# LOC784932, SERPIN domain-containing protein, Bos taurus

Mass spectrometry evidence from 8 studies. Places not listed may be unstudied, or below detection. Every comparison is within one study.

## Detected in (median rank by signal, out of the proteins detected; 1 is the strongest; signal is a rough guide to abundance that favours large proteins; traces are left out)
• testis — no. 120 of 4400 (1 study)
• blood plasma — no. 27 of 180 (1 study)
• anterior pituitary — no. 360 of 3800 (1 study)
• milk — no. 210 of 410 (1 study)
• milk (Bos mutus with Bos taurus) — no. 210 of 410 (1 study)
• 8-12 cell embryo — no. 560 of 1600 (1 study)
• skeletal muscle — no. 490 of 940 (1 study)
• submandibular gland — no. 1700 of 3100 (1 study)

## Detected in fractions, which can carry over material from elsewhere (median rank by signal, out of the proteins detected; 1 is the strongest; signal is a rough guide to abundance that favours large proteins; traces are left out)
• blood serum, filter-retained particles — no. 150 of 1100 (1 study)